**PF3D7_1423000 Nucleolar GTP-binding protein 2 in Plasmodium falciparum**

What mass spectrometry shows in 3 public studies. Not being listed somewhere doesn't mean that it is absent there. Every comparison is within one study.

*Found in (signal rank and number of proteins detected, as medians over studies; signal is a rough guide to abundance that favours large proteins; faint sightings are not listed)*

• cultured cells — no. 550 of 3500 (1 study)
• asexual blood stage (Plasmodium falciparum with Homo sapiens) — no. 1600 of 5900 (1 study)
• gametocytes — no. 2200 of 4300 (1 study)